# Leishmania donovani Tubulin-tyrsoine ligase-like protein (LDBPK_110400)

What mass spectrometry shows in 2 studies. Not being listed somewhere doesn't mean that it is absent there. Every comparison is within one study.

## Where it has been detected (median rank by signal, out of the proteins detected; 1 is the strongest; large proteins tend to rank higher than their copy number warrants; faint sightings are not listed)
- axenic amastigotes [rank 570 of 2500 (1 study)]
- cultured cells [rank 1700 of 5800 (2 studies, 1000 to 2300)]

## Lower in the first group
- 48 h putrescine starvation vs putrescine-supplemented 0 h — Leishmania donovani ornithine decarboxylase deletion (del-odc) promastigotes — 1.4× (n=3)